Candida albicans YCP4 – NAD(P)H quinone oxidoreductase YCP4

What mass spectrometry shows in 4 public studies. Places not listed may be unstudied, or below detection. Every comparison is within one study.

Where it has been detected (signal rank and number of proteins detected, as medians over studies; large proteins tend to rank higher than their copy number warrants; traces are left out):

- cultured cells; #710 of 3600 (3 studies, 290 to 870)
- bone marrow-derived macrophages (Mus musculus with Candida albicans); #2500 of 9300 (1 study)

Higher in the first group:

- Lee medium vs YNB minimal medium, in Candida albicans SC5314 cells: 2-fold (n=4)

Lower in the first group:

- Spider medium vs YNB minimal medium, in Candida albicans SC5314 cells: 3.4-fold (n=4)